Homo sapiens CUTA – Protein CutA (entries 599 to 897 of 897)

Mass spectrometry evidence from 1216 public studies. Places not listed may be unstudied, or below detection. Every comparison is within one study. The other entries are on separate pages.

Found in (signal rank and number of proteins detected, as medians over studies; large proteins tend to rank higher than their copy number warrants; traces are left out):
trophectoderm stem cells	no. 1900 of 3000 (1 study)
iPSC-derived neural cells	no. 3200 of 8300 (1 study)
OCI-AML2 cells	no. 2500 of 5200 (2 studies, 2400 to 2700)
lymphoma cell lines	no. 3300 of 9100 (1 study)
Ewing sarcoma xenograft tumors (Homo sapiens with Mus musculus)	no. 2600 of 5600 (1 study)
SCC61 cells	no. 2000 of 3300 (1 study)
SF188 cells	no. 1800 of 2800 (1 study)
iPSC-derived astrocytes (Homo sapiens with JC polyomavirus)	no. 3100 of 7600 (1 study)
regulatory T cells	no. 2000 of 3100 (1 study)
OECM-1 cells	no. 2900 of 6700 (1 study)
A549 cells (Homo sapiens with Influenza A virus)	no. 3000 of 7100 (4 studies, 2200 to 3900)
LN-229 cells	no. 1900 of 2900 (1 study)
OCI-AML5 cells	no. 2700 of 5900 (1 study)
honeycomb cyst airway	no. 2100 of 3500 (1 study)
GSC456 glioblastoma stem cells	no. 3000 of 7000 (1 study)
cultured breast cell line	no. 3000 of 6900 (1 study)
vertebra bone marrow	no. 2700 of 5400 (1 study)
NCI-H929 cells	no. 3400 of 8500 (1 study)
BLM cells	no. 3200 of 7700 (1 study)
induced neurons	no. 2900 of 6100 (5 studies, 410 to 3200)
cartilage chondrocytes	no. 2000 of 3100 (1 study)
MFM223 and MDA-MB-231 cells	no. 3100 of 6900 (1 study)
Hs 578T cells	no. 2800 of 5600 (2 studies, 2100 to 3500)
UPMD2 cells	no. 2100 of 3200 (1 study)
esophagus	no. 2600 of 4700 (2 studies, 1300 to 3800)
SNU-C5 cells (Homo sapiens with Escherichia coli)	no. 3600 of 9100 (1 study)
trophoblast stem cells	no. 2700 of 5200 (2 studies, 2000 to 3500)
lymphoblastoid cells	no. 2300 of 3600 (2 studies, 1400 to 3100)
Caki-2 cells	no. 2200 of 3300 (1 study)
pancreatic tumor epithelium	no. 2200 of 3200 (1 study)
Burkitt lymphoma tumor	no. 2700 of 4900 (1 study)
NLF cells	no. 2300 of 3600 (1 study)
SD-1 cells	no. 2900 of 5700 (1 study)
pheochromocytoma cells	no. 2300 of 3600 (1 study)
craniopharyngioma	no. 2800 of 5300 (1 study)
T-ALL cells	no. 3400 of 7500 (1 study)
SNU-C5 cells	no. 3500 of 8000 (1 study)
premotor cortex	no. 2400 of 3700 (1 study)
LS180 cells	no. 4100 of 11000 (1 study)
A549 cells (Homo sapiens with Human adenovirus C serotype 5)	no. 2900 of 5600 (1 study)
HBEC3-KT cells	no. 2700 of 4600 (1 study)
OKF6/TERT1 cells	no. 2600 of 4100 (1 study)
A549-hACE2 cells	no. 3300 of 6700 (1 study)
MD55A3 cells	no. 3500 of 7700 (1 study)
OCI-AML3 cells	no. 2700 of 4300 (3 studies, 1600 to 2800)
iPSC-derived microglia	no. 3200 of 6500 (1 study)
SK-MEL-2 cells	no. 3600 of 8000 (1 study)
liver spheroids	no. 3100 of 5900 (1 study)
bone marrow stromal stem cells	no. 2500 of 3700 (1 study)
pelvis bone marrow	no. 3000 of 5500 (1 study)
lung microvascular endothelial cells	no. 2800 of 4600 (1 study)
A549-hACE2 cells (Homo sapiens with Severe acute respiratory syndrome coronavirus 2)	no. 3400 of 6700 (1 study)
induced hepatocytes	no. 3200 of 5900 (1 study)
NCI-H1975 cells	no. 3800 of 7900 (1 study)
hippocampal graft (Homo sapiens with Mus musculus)	no. 3700 of 7600 (1 study)
293T cells	no. 3100 of 5400 (2 studies, 1400 to 4800)
TT cells	no. 3800 of 8100 (1 study)
HSMM-C3 cells	no. 2700 of 4100 (1 study)
endothelial cells	no. 2800 of 4300 (1 study)
SNU-423 cells	no. 3500 of 6600 (1 study)
ML-2 cells	no. 3300 of 5800 (1 study)
TIG-3 cells	no. 3500 of 6700 (1 study)
kidney tubular epithelial cells	no. 4200 of 9200 (1 study)
iPSC-derived endothelial cells	no. 3600 of 6700 (1 study)
liver metastasis	no. 3700 of 7000 (1 study)
SK-MEL-28 cells	no. 4600 of 11000 (1 study)
BT-549 cells	no. 3500 of 6100 (2 studies, 2600 to 4400)
HFFF2 cells	no. 3700 of 6700 (1 study)
OCI-Ly1 cells	no. 4200 of 7900 (1 study)
Hep3B2.1-7 cells	no. 3800 of 6600 (1 study)
A549 cells (Homo sapiens with Influenza B virus)	no. 3500 of 5300 (1 study)
MCF7 and T47D cells	no. 4100 of 7400 (1 study)
pericytes (Homo sapiens with Severe acute respiratory syndrome coronavirus 2)	no. 3900 of 6500 (1 study)
HFFF2 cells (Homo sapiens with Human betaherpesvirus 5)	no. 4000 of 6800 (1 study)
microglia	no. 4200 of 7200 (1 study)
N/TERT-1 keratinocytes	no. 4100 of 6900 (1 study)
THP-1 macrophages (Homo sapiens with Vaccinia virus)	no. 4200 of 7200 (1 study)
LPS141 cells	no. 4600 of 8200 (1 study)
OE33 cells	no. 3700 of 5500 (1 study)
cervical squamous cell carcinoma cells	no. 4000 of 6300 (1 study)
PEO1 cells	no. 4100 of 6300 (1 study)
pancreatic neuroendocrine neoplasm	no. 4300 of 7000 (1 study)
ovarian clear cell carcinoma cells	no. 4100 of 6100 (1 study)
pericytes (Homo sapiens with Human immunodeficiency virus 1 with Severe acute respiratory syndrome coronavirus 2)	no. 4200 of 6500 (1 study)
HCCLM3 cells	no. 4000 of 5800 (1 study)
D283 Med cells	no. 5200 of 9600 (1 study)
GP2d cells	no. 4400 of 6700 (1 study)
SU.86.86 cells	no. 4800 of 7900 (1 study)
liver sinusoidal endothelial cells	no. 4400 of 6800 (1 study)
KYSE-270 cells	no. 4900 of 8300 (1 study)
pericytes	no. 4400 of 6500 (1 study)
metastatic pancreatic ductal adenocarcinoma tumor	no. 4700 of 7000 (1 study)
293T cells (Homo sapiens with Severe acute respiratory syndrome coronavirus 2)	no. 5000 of 7600 (1 study)

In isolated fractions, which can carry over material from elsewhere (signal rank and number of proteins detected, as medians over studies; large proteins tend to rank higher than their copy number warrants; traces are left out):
mesenchymal stromal cells, extracellular vesicles	no. 140 of 2200 (1 study)
SW480 cells, culture medium	no. 230 of 5100 (1 study)
Man-13 embryonic stem cells, culture medium	no. 160 of 2300 (1 study)
THP-1 cells, culture medium	no. 160 of 2000 (1 study)
NB-19 cells, culture medium	no. 110 of 750 (1 study)
aqueous humor, depleted of abundant proteins	no. 100 of 530 (1 study)
cerebrospinal fluid, bead-enriched fraction	no. 160 of 880 (1 study)
MDA-MB-231 cells, cytosol	no. 340 of 4200 (1 study)
engineered vascular tissue, soluble extract	no. 520 of 8100 (1 study)
MHCC97L cells, culture medium	no. 200 of 1100 (1 study)
MDA-MB-231 cells, extracellular vesicles	no. 180 of 880 (2 studies, 140 to 230)
cerebral cortex, microvessels	no. 490 of 6100 (1 study)
LS1034 cells, culture medium	no. 480 of 5700 (1 study)
liver, mitochondria	no. 150 of 520 (1 study)
iPSC-derived astrocytes, extracellular vesicles	no. 380 of 3600 (1 study)
PANC-1 cells, culture medium	no. 290 of 2000 (2 studies, 180 to 390)
colorectal cancer organoids, culture medium	no. 400 of 3700 (1 study)
Kelly cells, culture medium	no. 180 of 690 (1 study)
pancreatic ductal adenocarcinoma cells, secretome	no. 390 of 3100 (1 study)
iPSC-derived astrocytes, extracellular vesicles (Homo sapiens with JC polyomavirus)	no. 430 of 3600 (1 study)
HCT116 cells, culture medium	no. 360 of 2500 (1 study)
HEK293T cells, culture medium	no. 290 of 1600 (1 study)
seminal plasma, extracellular vesicles	no. 360 of 2200 (1 study)
fibroblasts, cytosol	no. 620 of 6100 (1 study)
substantia nigra, neuromelanin granules	no. 340 of 1800 (1 study)
virions (Human betaherpesvirus 5 with Homo sapiens)	no. 430 of 2800 (1 study)
HD-MB03 cells, nucleus	no. 380 of 2200 (1 study)
iPSC-derived cardiomyocytes, culture medium	no. 320 of 1500 (1 study)
fibroblasts, cytosol (Homo sapiens with Murine respirovirus)	no. 640 of 5900 (1 study)
HEK293F cells, cytosol	no. 450 of 2900 (1 study)
NCI-H2081 cells, culture medium	no. 320 of 1400 (1 study)
myotubes, culture medium	no. 440 of 2500 (1 study)
iPSC-derived astrocytes, culture medium	no. 500 of 3100 (1 study)
blood plasma, depleted of abundant proteins	no. 400 of 2000 (2 studies, 120 to 680)
Caco-2 cells, culture medium	no. 400 of 2000 (1 study)
neuroblastoma tumoroids, culture medium	no. 320 of 1200 (1 study)
NBL-S cells, plasma membrane	no. 660 of 4800 (1 study)
WI-26 fibroblasts, culture medium	no. 450 of 2000 (1 study)
dental pulp stem cells, culture medium	no. 490 of 2300 (1 study)
MIA PaCa-2 cells, culture medium	no. 530 of 2500 (3 studies, 140 to 560)
LoVo cells, culture medium	no. 490 of 2100 (1 study)
glioblastoma cells, culture medium	no. 510 of 2300 (2 studies, 490 to 530)
HCT116 cells, cytoplasm	no. 610 of 3200 (1 study)
stem cells from human exfoliated deciduous teeth, culture medium	no. 500 of 2100 (1 study)
HEK293 cells, culture medium	no. 550 of 2500 (1 study)
foreskin fibroblasts, cytoplasm	no. 850 of 5900 (1 study)
vascular smooth muscle cells, extracellular vesicles	no. 710 of 3900 (1 study)
induced pluripotent stem cells, culture medium	no. 460 of 1600 (1 study)
BEAS-2B cells, cytoplasm	no. 720 of 3800 (1 study)
NLF cells, plasma membrane	no. 780 of 4300 (1 study)
C91/PL cells, virions (Homo sapiens with Human T-lymphotropic virus 1)	no. 540 of 2100 (1 study)
iPSC-derived motor neurons, synaptosomes	no. 690 of 3300 (1 study)
MDA-MB-231 cells, membranes	no. 800 of 4300 (1 study)
NB-EBC1 cells, plasma membrane	no. 900 of 5000 (1 study)
SK-N-BE(2)-C cells, plasma membrane	no. 890 of 4900 (1 study)
bone marrow mesenchymal stromal cells, culture medium	no. 570 of 1900 (1 study)
apoptotic bodies, extracellular vesicles	no. 630 of 2200 (1 study)
MDA-MB-231 cells, sheddome supernatant	no. 610 of 2100 (1 study)
K562 cells, mitochondria soluble fraction	no. 640 of 2200 (1 study)
lung, soluble fraction	no. 660 of 2300 (1 study)
hippocampus, lysis buffer extract	no. 910 of 4300 (1 study)
pancreatic cancer cell lines, culture medium	no. 760 of 2900 (2 studies, 520 to 1000)
neuroblastoma xenograft, plasma membrane	no. 940 of 4400 (1 study)
NGP cells, plasma membrane	no. 1000 of 5500 (1 study)
IMR-90 cells, soluble fraction	no. 1200 of 7100 (1 study)
K562 cells, mitochondria	no. 840 of 3100 (1 study)
colorectal cancer cell lines, culture medium	no. 960 of 4100 (1 study)
lung cancer cell lines, culture medium	no. 1000 of 4100 (1 study)
HEK293 cells, cytosol	no. 1000 of 3500 (1 study)
U2OS cells, mitochondrial membranes	no. 1100 of 3600 (1 study)
HEK293 cells, soluble fraction	no. 1200 of 4300 (1 study)
cancer-associated fibroblasts, culture medium	no. 1200 of 4100 (1 study)
SK-N-AS cells, plasma membrane	no. 1300 of 4400 (1 study)

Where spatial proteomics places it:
cytosol	U2OS cells, Flp-In 293 cells, SGBS adipocytes, SGBS preadipocytes, CFBE41o- cells, A549 cells
mitochondrion	MRC-5 cells

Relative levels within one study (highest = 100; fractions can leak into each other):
haematopoietic and lymphoid cancer cell lines 100, autonomic ganglia cancer cell lines 66, kidney cancer cell lines 61, skin cancer cell lines 58, down to upper aerodigestive tract cancer cell lines 21
BT-549 cells 100, HCC1937 cells 59, HCC1954 cells 59, MCF7 cells 58, down to SK-BR-3 cells 48
MDA-MB-157 cells 100, SUM149PT cells 74, T47D cells 73, BT-20 cells 55, down to HCC1143 cells 43
MDA-MB-231 cells 100, BT-549 cells 80, HCC1937 cells 75, MDA-MB-468 cells 66, down to MDA-MB-453 cells 40
cortical neurons 100, neural progenitor cells 98, induced pluripotent stem cells 31
foreskin fibroblasts 100, embryoid bodies 62, induced pluripotent stem cells 42
MDA-MB-415 cells 100, MCF7 cells 95, HCC1937 cells 82, BT-20 cells 59, down to T47D cells 4
U-937 cells 100, SET-2 cells 97, HEL92.1.7 cells 81, MM1 cells 77, down to ML-2 cells 21
SH-4 cells 100, SK-MEL-1 cells 89, SK-MEL-3 cells 79, G-361 cells 57, down to A375 cells 35
COR-L24 cells 100, TT cells 41, SU.86.86 cells 22, KYSE-270 cells 17
vertebra 100, skull 78, pelvis 27
SNU-387 cells 100, PH5CH hepatocytes 33, HLE cells 32, Hep3B cells 21, down to HuH-6 cells 2
NCI-H2030 cells 100, SK-MEL-147 cells 99, K562 cells 98, MCF7 cells 77, down to Jurkat cells 33
SW1990 cells 100, Panc 10.05 cells 29, HPAC cells 20, PANC-1 cells 18, down to MIA PaCa-2 cells 12
SNU-387 cells 100, PH5CH-LTm cells 73, PH5CM-LTb1 cells 73, PH5CH cells 32, down to Huh-6 cells 2
pancreatic stellate cells 100, PANC-1 cells 42, PANC-1 and stellate cell co-culture 40
PANC-1 cells 100, PANC-1 and stellate cell co-culture 98
CaOV3 cells 100, OVSAHO cells 86, KURAMOCHI cells 69, ES-2 cells 61, down to IGROV1 cells 24
fractions of neural stem cells: cytosol 100, whole 80, nucleus 40
K562 cells 100, NOMO-1 cells 36, MOLM-16 cells 34
fractions of HEK293T cells: REEP5-positive ER membrane vesicles 100, whole 37, microsomes 32
fractions of MDA-MB-231 cells: large extracellular vesicles 100, motile vesicles 99, blebbisomes 88, small extracellular vesicles 24

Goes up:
riboflavin-deficient vs 1 µM riboflavin medium, 144 h — human A375 melanoma cells — 1.6-fold (n=5)
about 31-33 weeks vs about 20 weeks of gestation — albumin-depleted amniotic fluid from pregnant women — 1.5-fold (n=7)
Y-39983 ROCK inhibitor (1 µM, 48 h) vs vehicle control — human ARPE-19 retinal pigment epithelial cells — 1.7-fold (n=3)
activated platelet-rich plasma vs platelet-poor plasma — blood plasma fractions of elderly patients after depletion of abundant proteins — 4.6-fold (n=32)
SARS-CoV-2 infection (24 h) vs mock — human Calu-3 cells — 1.3-fold (n=3)
day 43 vs day 0 of differentiation — human cerebral organoids derived from stem cells — 1.4-fold (n=4)
day 70 vs day 0 of differentiation — human cerebral organoids derived from stem cells — 1.5-fold (n=4)
day 120 vs day 0 of differentiation — human cerebral organoids derived from stem cells — 1.6-fold (n=4)
0.1% blood spike-in vs no blood — cerebrospinal fluid from human donors — 2.4-fold (n=4)
1% blood spike-in vs no blood — cerebrospinal fluid from human donors — 3.4-fold (n=4)
embryoid bodies vs iPSCs — embryoid bodies differentiated from human hi12 iPSCs vs human hi12 induced pluripotent stem cells — 1.5-fold (n=3)
HSV-1 infection 48 h vs 0 h — human gingival fibroblasts cultured in vitro — 1.5-fold (n=3)
YME1L siRNA vs control siRNA, in Tim8b knockout — mitochondria isolated from human HEK293 cells — 1.7-fold (n=3)
NDUFS2 knockout vs wild type — human HEK293T cells — 2.1-fold (n=3)
Zika virus infection vs mock, in empty-vector control cells — human Huh7.5 hepatoma cells transduced with lentivirus — 2.2-fold (n=4)
dengue virus 2 infection vs mock, in empty-vector control cells — human Huh7.5 hepatoma cells transduced with lentivirus — 2.2-fold (n=5)
Inflachromene (5 days) vs untreated — proliferative early-passage human IMR90 lung fibroblasts — 1.9-fold (n=3)
induced hepatocytes vs iPSCs, both control — induced hepatocytes differentiated from human iPSCs in culture vs human induced pluripotent stem cells — 1.8-fold (n=5)
day 1 vs day 0 of neuronal differentiation — H9 human embryonic stem cells differentiating into induced neurons by NGN2 induction — 1.6-fold (n=2)
day 2 vs day 0 of neuronal differentiation — H9 human embryonic stem cells differentiating into induced neurons by NGN2 induction — 1.6-fold (n=2)
day 4 vs day 0 of neuronal differentiation — H9 human embryonic stem cells differentiating into induced neurons by NGN2 induction — 1.5-fold (n=2)
day 6 vs day 0 of neuronal differentiation — H9 human embryonic stem cells differentiating into induced neurons by NGN2 induction — 1.9-fold (n=2); this study has 3 more such comparisons
9 days of differentiation vs undifferentiated iPSCs — human iPSC-derived NGN2-induced glial-free excitatory neurons (igNeurons) differentiated from iPSCs — 1.8-fold (n=3)
day 7 of neuronal induction vs undifferentiated iPSCs — human iPSC-derived cells carrying doxycycline-inducible NGN2, cultured feeder-free — 2.2-fold (n=3)
day 14 of neuronal induction vs undifferentiated iPSCs — human iPSC-derived cells carrying doxycycline-inducible NGN2, cultured feeder-free — 1.5-fold (n=3)
day 60 vs day 5 of maturation, cTnC D65A mutant — human iPSC-derived cardiomyocytes — 1.6-fold (n=3)
day 10 of neuronal differentiation vs undifferentiated iPSCs — human KOLF2.1J iPSCs differentiated into neurons in culture — 2.5-fold (n=5)
day 14 of neuronal differentiation vs undifferentiated iPSCs — human KOLF2.1J iPSCs differentiated into neurons in culture — 2.9-fold (n=5)
day 21 of neuronal differentiation vs undifferentiated iPSCs — human KOLF2.1J iPSCs differentiated into neurons in culture — 2.4-fold (n=5)
day 28 of neuronal differentiation vs undifferentiated iPSCs — human KOLF2.1J iPSCs differentiated into neurons in culture — 2.6-fold (n=5)
ATP6V1E1 knockdown vs non-targeting control — lysosomes isolated by Lyso-IP from human K562 CRISPRi cells (total lysosomal extract) — 1.5-fold (n=3)
idiopathic pulmonary fibrosis vs control — lung tissue biopsies from adult patients — 1.6-fold (n=11)
palbociclib (7 days) vs DMSO, in serum-containing medium — human MDA-MB-231 breast cancer cells — 1.3-fold (n=2)
palbociclib (7 days) vs DMSO, serum-free medium for the last 24 h — human MDA-MB-231 breast cancer cells — 1.4-fold (n=3)
formalin-fixed paraffin-embedded vs fresh frozen preservation — WHO grade I meningioma tumour tissue from patients — 3.2-fold (n=8)
100 nM crenolanib vs DMSO control — human MOLM-14 acute myeloid leukemia cells — 1.4-fold (n=3)
crenolanib plus HPI-1 combination vs DMSO control — human MOLM-14 acute myeloid leukemia cells — 1.4-fold (n=3)
neural progenitor cells vs pluripotent stem cells — neural progenitor cells differentiated from human induced pluripotent stem cells vs human induced pluripotent stem cells — 3.3-fold (n=6)
radioresistant OE33R vs parental radiosensitive OE33P — human OE33 oesophageal adenocarcinoma cells — 1.5-fold (n=4)
RMC-7977 (168 h) vs DMSO — human PANC-1 pancreatic cancer cells — 1.9-fold (n=3)
JWJ-01-306 (5 days) vs DMSO — human pancreatic ductal adenocarcinoma cells — 1.5-fold (n=3)
day 59 duct-like organoids vs day 13 pancreatic progenitors — pancreatic cells differentiated in vitro from human embryonic stem cell line HUES8 — 1.3-fold (n=3)
5 uM brequinar (7 days) vs DMSO — human PaTu-8902 pancreatic cancer cells — 2.3-fold (n=3)
castration-resistant LNCaP-AI vs hormone-naive LNCaP tumours — orthotopic tumours from human LNCaP prostate cancer cells grown in the prostate of male nude mice — 3.3-fold (n=3)
10 µM TBBPA vs DMSO (8 days) — in vitro differentiated human SGBS adipocytes — 1.7-fold (n=4)
10 µM TBBPS vs DMSO (8 days) — in vitro differentiated human SGBS adipocytes — 1.8-fold (n=4)
heterozygous USP7 knockout vs wild type, differentiated — human SH-SY5Y neuroblastoma cells — 1.6-fold (n=3)
differentiated vs undifferentiated, wild type — human SH-SY5Y neuroblastoma cells — 5.2-fold (n=3)
500 nM decitabine vs untreated — human SKOV3-IP1 ovarian cancer cells — 1.6-fold (n=3)
FGF10 for 72 h vs untreated, wild type — human T47D breast cancer cells — 1.6-fold (n=3)
early-onset Alzheimer's disease vs age-matched cognitively unimpaired younger controls — post-mortem middle temporal lobe grey matter from human donors — 3.1-fold (n=11)
temozolomide for 6 days vs untreated — human U251 glioblastoma cells under continuous temozolomide treatment — 1.5-fold (n=5)

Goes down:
SARS-CoV infection vs mock, both vehicle-treated — primary normal human bronchial epithelial cells (NHBE) grown in culture — 1.5-fold (n=6)
SARS-CoV-2 infection vs mock, both vehicle-treated — primary normal human bronchial epithelial cells (NHBE) grown in culture — 2.8-fold (n=6)
development group (neonates and infants) vs children and adults — brain microvessels isolated from post-mortem human cortex — 2.8-fold (n=10)
subarachnoid hemorrhage vs control — cerebrospinal fluid from human patients — 1.5-fold (n=4)
rosiglitazone vs solvent control — adipocytes differentiated in culture from stromal vascular fraction cells of human subcutaneous adipose tissue — 2.2-fold (n=7)
ATP5PD knockout vs wild type — human HEK293T cells — 2.3-fold (n=3)
15 µM BI8626 (24 h) vs DMSO vehicle — human HEK293T cells — quantified only in DMSO control (n=4)
MG132 vs DMSO in complete medium — human HEK293T cells — 1.8-fold (n=4)
MG132 vs DMSO in cysteine-free medium — human HEK293T cells — 2.2-fold (n=4)
simvastatin (25 µM, 48 h) vs vehicle control — human HepG2 cells — 2.6-fold (n=3, technical repeats)
HCMV infection (72 h) vs mock, in wild-type cells — human HFF-1 foreskin fibroblasts — 1.6-fold (n=4)
HCMV infection (48 h) vs mock, in ZAP knockout cells — human HFF-1 foreskin fibroblasts — 1.5-fold (n=4)
ATG12 knockout vs wild type — day-12 induced neurons derived from human H9 embryonic stem cells — 1.5-fold (n=3)
iPSC 201B7 vs parental dermal fibroblasts — human induced pluripotent stem cells 201B7 vs human dermal fibroblasts HDF1388 in culture — quantified only in Fibroblasts (n=3)
aneurysm tissue without thrombus vs control aorta — infrarenal abdominal aorta tissue from human adults — 4.3-fold (n=5)
H1N1 (MOI 5, 5 days) vs mock infection — human iPSC-derived (KOLF2.1J) neurons differentiated for 21 days — 1.5-fold (n=3)
HSV-1 (MOI 1, 5 days) vs mock infection — human iPSC-derived (KOLF2.1J) neurons differentiated for 21 days — 1.9-fold (n=3)
day 4 of differentiation vs day 0 iPSCs — human Ff-I01 iPSCs differentiated into hepatocyte-like cells in 2D culture — 2.3-fold (n=2)
day 7 of differentiation vs day 0 iPSCs — human Ff-I01 iPSCs differentiated into hepatocyte-like cells in 2D culture — 3.4-fold (n=3)
day 9 of differentiation vs day 0 iPSCs — human Ff-I01 iPSCs differentiated into hepatocyte-like cells in 2D culture — 3.1-fold (n=3)
day 11 of differentiation vs day 0 iPSCs — human Ff-I01 iPSCs differentiated into hepatocyte-like cells in 2D culture — 3.1-fold (n=3); this study has 3 more such comparisons
chronic BRAF-inhibitor resistant vs parental, both DMSO-treated — human K029A melanoma cells — 2.1-fold (n=3)
differentiation day 1 (24 h) vs proliferating myoblasts (day -1) — immortalized human KM155C25 skeletal muscle satellite cells — 1.4-fold (n=3)
differentiation day 3 (72 h) vs proliferating myoblasts (day -1) — immortalized human KM155C25 skeletal muscle satellite cells — 3.5-fold (n=3)
differentiation day 4 (96 h) vs proliferating myoblasts (day -1) — immortalized human KM155C25 skeletal muscle satellite cells — 5.4-fold (n=3)
3T3-L1A-derived extracellular vesicles (2 µg/ml, 48 h) vs untreated — human MCF-7 breast cancer cells — 1.6-fold (n=9)
M1 polarization (LPS + IFN-gamma) vs M2 polarization (IL-4 + IL-13) — in vitro polarized macrophages derived from blood monocytes of healthy donors — 2.9-fold (n=3)
differentiation medium vs proliferation medium — immortalized human skeletal muscle cells (7304.1 line) in differentiation medium vs immortalized human skeletal muscle cells (7304.1 line) in proliferation medium — 1.9-fold (n=3)
oxaliplatin vs untreated, both with scramble siRNA — human SW620 colorectal cancer cells — 2.4-fold (n=3)
PMA-differentiated M0 macrophages vs undifferentiated THP-1 monocytes — PMA-differentiated human THP-1 macrophages vs human THP-1 cells — 1.5-fold (n=3)
CKD stage 5 vs healthy controls — urine of adult people — 18-fold (n=6)
CKD stage 5 vs CKD stage 1 — urine of adult people — 23-fold (n=9)
Crohn's disease vs healthy controls — urine of human adults — 2-fold (n=50)

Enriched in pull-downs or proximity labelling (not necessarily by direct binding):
Drp1 nanotrap D63 pull-down vs GFP-Trap control — anti-Drp1 nanotrap and GFP-Trap pull-downs from soluble lysates of human HEK293 cells — quantified only in D63 nanotrap (n=3)

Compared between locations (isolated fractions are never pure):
embryonal carcinoma cells vs foreskin fibroblasts — Homo sapiens — 1.6-fold lower (n=3)
immune-enriched vs tumor-enriched cellular neighborhood — archival FFPE triple-negative breast cancer tissue, laser-microdissected cellular neighborhoods — 1.6-fold lower (n=4)
nucleus vs cytosol, resting cells — Homo sapiens CD4+ T cells — 4.3-fold lower (n=3)
membrane/organelle fraction vs cytosol, resting cells — Homo sapiens CD4+ T cells — 3-fold lower (n=3)
isolated cerebral vessels vs bulk cortical tissue — cortical brain tissue of healthy adult humans — 8.7-fold lower (n=4)
extracellular vesicles vs input CSF — Homo sapiens cerebrospinal fluid — 3.4-fold lower (n=2, technical repeats)
nucleus vs cytoplasm in mock-infected cells — Homo sapiens cultured cells — 13-fold lower (n=4)
supermeres vs extracellular vesicle pellet, 3D culture — conditioned medium of human DiFi colorectal cancer cells — quantified only in Supermere 3D (n=3)
embryonic stem cells vs foreskin fibroblasts — Homo sapiens — 1.5-fold lower (n=3)
fibroblasts vs iPSCs — Homo sapiens — 2.4-fold higher (n=3)
foreskin fibroblasts vs HS980 embryonic stem cells — Homo sapiens — 1.7-fold higher (n=3)
immortalized HCMEC/D3 cells vs primary HBMVEC — Homo sapiens — 2.2-fold higher (n=3)
HepG2 cells vs PH5CH hepatocytes — Homo sapiens — 10-fold lower (n=3)
HT-29 cells vs iPSCs — Homo sapiens — 1.5-fold higher (n=3)
HUVECs vs iPSCs — Homo sapiens — 2.8-fold lower (n=3)
KURAMOCHI vs NIHOVCAR3 cells — Homo sapiens — 2.7-fold higher (n=6)
blood vessels vs alveoli — laser-microdissected formalin-fixed paraffin-embedded lung sections from people with idiopathic pulmonary fibrosis — 3.1-fold higher (n=3)
MoVes vs small EVs — extracellular vesicles from human MDA-MB-231 breast cancer cells — 4.2-fold higher (n=3)
nucleus vs whole cell input — human neural stem cells — 2.1-fold lower (n=4)
nucleus vs cytosol — human neural stem cells — 2.5-fold lower (n=4)
RKO cells vs iPSCs — Homo sapiens — 1.6-fold higher (n=3)
skull vs pelvis — Homo sapiens — 2.9-fold higher (n=15)
extracellular vesicles vs whole cell lysate — Homo sapiens trophectoderm stem cells — 1.9-fold higher (n=6)